Title: Homo sapiens ARHGAP45 Rho GTPase-activating protein 45 (entries 1 to 167 of 334)

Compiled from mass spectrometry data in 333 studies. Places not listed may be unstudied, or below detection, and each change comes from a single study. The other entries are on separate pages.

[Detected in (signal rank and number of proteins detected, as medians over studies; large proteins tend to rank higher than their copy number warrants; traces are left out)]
* naive T cells  rank 240 of 5400 (1 study)
* memory T cells  rank 270 of 5500 (1 study)
* CD4+CCR6+ T cells  rank 260 of 5000 (1 study)
* NCI-H929 cells  rank 470 of 8500 (1 study)
* platelets  rank 280 of 3100 (7 studies, 190 to 370)
* peripheral blood mononuclear cells  rank 400 of 5900 (5 studies, 190 to 630)
* interventricular septum  rank 380 of 5400 (1 study)
* blood platelets  rank 280 of 2600 (4 studies, 140 to 400)
* EOL-1 cells  rank 420 of 5900 (1 study)
* CD3+ T cells  rank 320 of 3100 (1 study)
* TEX cells  rank 480 of 6800 (1 study)
* OCI-AML5 cells  rank 450 of 5900 (1 study)
* conventional CD4+ T cells  rank 320 of 3000 (1 study)
* umbilical cord blood  rank 280 of 2200 (1 study)
* OPM-2 cells  rank 570 of 8100 (1 study)
* OCI-AML3 cells  rank 420 of 4300 (3 studies, 400 to 550)
* pleura  rank 470 of 5500 (1 study)
* Mono-Mac-6 cells  rank 510 of 6000 (1 study)
* regulatory T cells  rank 380 of 3100 (1 study)
* thymus  rank 400 of 3100 (1 study)
* MM6 cells  rank 550 of 5900 (1 study)
* B cells  rank 480 of 4400 (2 studies, 130 to 840)
* ML-2 cells  rank 590 of 5800 (1 study)
* neutrophils  rank 420 of 2900 (5 studies, 340 to 1000)
* SKM-1 cells  rank 610 of 6000 (1 study)
* OCI-Ly1 cells  rank 740 of 7900 (1 study)
* PL-21 cells  rank 640 of 5700 (1 study)
* CD34+ hematopoietic stem/progenitor cells  rank 740 of 7000 (1 study)
* bronchoalveolar lavage fluid  rank 600 of 4600 (1 study)
* MOLM-13 cells  rank 710 of 5800 (3 studies, 410 to 2200)
* sputum  rank 470 of 2600 (1 study)
* CD4+ T cells  rank 820 of 7700 (3 studies, 410 to 3800)
* U937 cells  rank 700 of 5400 (6 studies, 520 to 1500)
* blood neutrophils  rank 560 of 3500 (10 studies, middle half 460 to 670)
* induced regulatory T cells  rank 570 of 3500 (1 study)
* U1 cells (Homo sapiens with Human immunodeficiency virus 1)  rank 780 of 6400 (1 study)
* MM.1S cells  rank 750 of 5600 (8 studies, middle half 590 to 920)
* activated CD4+ T cells  rank 590 of 3400 (1 study)
* RS4;11 cells  rank 780 of 5800 (1 study)
* MV4-11 cells  rank 820 of 6300 (6 studies, 480 to 2400)
* spleen  rank 590 of 3200 (1 study)
* chronic lymphocytic leukemia cells  rank 650 of 3800 (3 studies, 300 to 670)
* LP-1 cells  rank 970 of 8100 (1 study)
* intermediate monocytes  rank 690 of 4100 (1 study)
* CD8+ T cell clones  rank 580 of 2800 (1 study)
* KG-1a cells  rank 850 of 6000 (1 study)
* KBM-7 cells  rank 980 of 7500 (1 study)
* OCI-AML2 cells  rank 820 of 5200 (2 studies, 660 to 990)
* CD8+ T cells  rank 530 of 2100 (3 studies, 380 to 600)
* monocytes  rank 640 of 2900 (4 studies, 340 to 760)
* monocyte-derived dendritic cells  rank 540 of 2100 (1 study)
* iPSC-derived microglia  rank 950 of 6500 (3 studies, 300 to 2100)
* ME-1 cells  rank 900 of 5800 (1 study)
* low-density neutrophils  rank 680 of 3200 (1 study)
* THP-1 cells (Homo sapiens with Semliki Forest virus)  rank 850 of 4900 (1 study)
* KMS-34 cells  rank 830 of 4700 (1 study)
* T-ALL cells  rank 1100 of 7500 (1 study)
* SEM cells  rank 1100 of 8100 (1 study)
* SIG-M5 cells  rank 950 of 5800 (1 study)
* THP-1 macrophages  rank 870 of 4800 (8 studies, middle half 720 to 1500)
* THP-1 macrophages (Homo sapiens with Vaccinia virus)  rank 1100 of 7200 (1 study)
* monocytes (Homo sapiens with Zika virus)  rank 670 of 2800 (1 study)
* peripheral blood AML blasts  rank 950 of 5500 (1 study)
* peripheral blood leukemia cells  rank 970 of 5600 (3 studies, 780 to 1100)
* THP-1 cells  rank 880 of 4400 (18 studies, middle half 760 to 1200)
* vertebra bone marrow  rank 980 of 5400 (1 study)
* CD8+ CAR-T cells  rank 1100 of 6400 (1 study)
* NALM-6 cells  rank 1200 of 8100 (1 study)
* bone marrow  rank 870 of 3800 (2 studies, 770 to 960)
* SD-1 cells  rank 1100 of 5700 (1 study)
* tonsil  rank 1000 of 5000 (1 study)
* leukocytes  rank 430 of 880 (1 study)
* AML blasts  rank 1100 of 5800 (2 studies, 770 to 1500)
* AML cells  rank 1200 of 6000 (3 studies, 970 to 1300)
* JJN-3 cells  rank 1400 of 8400 (1 study)
* PLB-985 cells  rank 1200 of 5900 (1 study)
* bone marrow leukemic blasts  rank 710 of 2200 (1 study)
* CD4+ CAR-T cells  rank 1100 of 5100 (1 study)
* lymphoblastoid cells  rank 950 of 3600 (2 studies, 630 to 1300)
* heart left ventricle  rank 1200 of 5300 (2 studies, 610 to 1700)
* RC-K8 cells  rank 1400 of 7800 (1 study)
* MOLT-4 cells  rank 1200 of 5600 (2 studies, 1200 to 1300)
* trophoblast stem cells  rank 1100 of 4400 (1 study)
* T2 cells  rank 1100 of 4700 (1 study)
* T cells  rank 1000 of 3900 (6 studies, 680 to 1500)
* bone marrow plasma cells  rank 1200 of 4900 (2 studies, 850 to 1600)
* pelvis bone marrow  rank 1300 of 5500 (1 study)
* kidney cortex  rank 540 of 960 (1 study)
* 3D bone model  rank 1000 of 3300 (1 study)
* NB4 cells  rank 1300 of 4900 (2 studies, 820 to 1700)
* CD34+ bone marrow cells  rank 1200 of 4100 (1 study)
* peripheral blood leukocytes  rank 1200 of 4100 (1 study)
* leukemic stem/progenitor cells  rank 1700 of 7800 (1 study)
* KG-1 cells  rank 1500 of 6000 (1 study)
* LM2 cells  rank 1700 of 7400 (1 study)
* HL-60 cells  rank 1500 of 5700 (3 studies, 1100 to 3300)
* gingival crevicular fluid (Homo sapiens with microbial community)  rank 1000 of 2500 (1 study)
* THP-1 cells (Homo sapiens with Mycobacterium marinum)  rank 1100 of 3100 (1 study)
* OCI cells  rank 1100 of 2900 (1 study)
* HSB-2 cells  rank 1200 of 3300 (1 study)
* macrophages  rank 1200 of 3600 (2 studies, 850 to 1600)
* pelvis  rank 1500 of 5400 (1 study)
* naive B cells  rank 930 of 1800 (1 study)
* RPMI-8226 cells  rank 1500 of 4900 (3 studies, 530 to 2100)
* MUTZ-3 cells  rank 1400 of 4200 (1 study)
* Ramos cells  rank 1600 of 5500 (4 studies, 1400 to 2100)
* vertebra  rank 1700 of 5700 (1 study)
* JeKo-1 cells  rank 1700 of 5500 (1 study)
* Burkitt lymphoma tumor  rank 1600 of 4900 (1 study)
* lymphoma cell lines  rank 2100 of 9100 (1 study)
* acute myeloid leukemia cells  rank 1500 of 4300 (1 study)
* appendix  rank 1000 of 2000 (1 study)
* cultured cancer cells  rank 2100 of 8300 (1 study)
* AMO-1 cells  rank 1500 of 3900 (2 studies)
* SET-2 cells  rank 1800 of 5900 (1 study)
* Kasumi-1 cells  rank 1600 of 4500 (3 studies, 1300 to 1700)
* monocyte-derived macrophages  rank 1700 of 5000 (8 studies, middle half 1500 to 1800)
* ALL-SIL cells  rank 1400 of 3300 (1 study)
* mobilized peripheral blood CD34+ cells  rank 2200 of 8300 (1 study)
* HEL92.1.7 cells  rank 1900 of 5800 (1 study)
* AsPC-1 cells  rank 1800 of 5300 (2 studies, 1300 to 2300)
* iPSC-derived macrophages  rank 1800 of 5300 (3 studies, 1500 to 2100)
* P12-ICHIKAWA cells  rank 1400 of 3300 (1 study)
* MOLT-16 cells  rank 1500 of 3400 (1 study)
* Jurkat cells  rank 1900 of 5600 (19 studies, middle half 1400 to 2100)
* melanoma  rank 2000 of 6100 (2 studies, 1000 to 3100)
* skull bone marrow  rank 1800 of 4300 (1 study)
* thrombus  rank 1100 of 1800 (2 studies, 810 to 1400)
* blood  rank 1600 of 3400 (1 study)
* adipose tissue mast cells  rank 1500 of 3000 (1 study)
* lung  rank 2300 of 7300 (4 studies, 1300 to 3500)
* pancreatic tumor  rank 2500 of 8200 (2 studies, 2300 to 2700)
* microglia  rank 2400 of 7200 (1 study)
* oral squamous cell carcinoma  rank 1900 of 4600 (1 study)
* B-ALL cells  rank 1200 of 1800 (1 study)
* circulating osteoprogenitor cells  rank 1500 of 2900 (1 study)
* skull  rank 1900 of 4200 (2 studies, 1800 to 1900)
* tumor-associated macrophages  rank 2000 of 4700 (2 studies, 1300 to 2600)
* skin mast cells  rank 1600 of 2900 (1 study)
* placenta barrier model  rank 2400 of 7000 (1 study)
* CCRF-CEM cells  rank 1900 of 3600 (1 study)
* synovial membrane  rank 2600 of 7000 (1 study)
* KARPAS-45 cells  rank 1800 of 3400 (1 study)
* HMy2.C1R cells  rank 2900 of 7700 (1 study)
* MEL202 R625G-DEG cells  rank 3000 of 7900 (1 study)
* breast tumor  rank 2600 of 5800 (2 studies, 2500 to 2600)
* head and neck squamous cell carcinoma tumor  rank 3300 of 9200 (1 study)
* lung tumor  rank 2600 of 5700 (4 studies, 1700 to 2900)
* HCCLM3 cells  rank 2600 of 5800 (1 study)
* pancreatic stroma  rank 2500 of 5300 (1 study)
* LOUCY cells  rank 2100 of 3600 (1 study)
* hepatic stellate cells  rank 2800 of 6400 (1 study)
* MEG-01 cells  rank 3100 of 7300 (2 studies, 2100 to 4000)
* kidney  rank 2000 of 3000 (1 study)
* KM12SM cells  rank 3000 of 6700 (1 study)
* skin-derived mast cells  rank 2300 of 4100 (1 study)
* SeAx cells  rank 2200 of 3500 (1 study)
* EBC-1 cells  rank 3100 of 7100 (1 study)
* PEER cells  rank 2200 of 3400 (1 study)
* metastatic pancreatic ductal adenocarcinoma tumor  rank 3200 of 7000 (1 study)
* SW1990 cells  rank 3200 of 7000 (1 study)
* tumor  rank 3100 of 6200 (1 study)
* H441 cells  rank 3500 of 7700 (2 studies, 2600 to 4400)
* colorectal tumor  rank 4000 of 10000 (1 study)
* OECM-1 cells  rank 3300 of 6700 (1 study)
* pancreas  rank 2600 of 4200 (2 studies, 1100 to 4200)
* cultured breast cell line  rank 3400 of 6900 (1 study)